**ZNF77 (Zinc finger protein 77) in Homo sapiens [Q15935]**

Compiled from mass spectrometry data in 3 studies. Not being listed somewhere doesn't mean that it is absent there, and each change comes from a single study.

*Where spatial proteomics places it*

nucleus [NCI-H1975 cells, NCI-H2009 cells]

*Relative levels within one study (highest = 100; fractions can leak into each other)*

ALL-PO cells 100, REH cells 89, NALL-1 cells 82, MHH-CALL-4 cells 80, down to HPB-ALL cells 20

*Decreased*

hypoxia vs normoxia, both at pH 6.4, in human SW1222 colorectal cancer cells: 1.7x (n=3)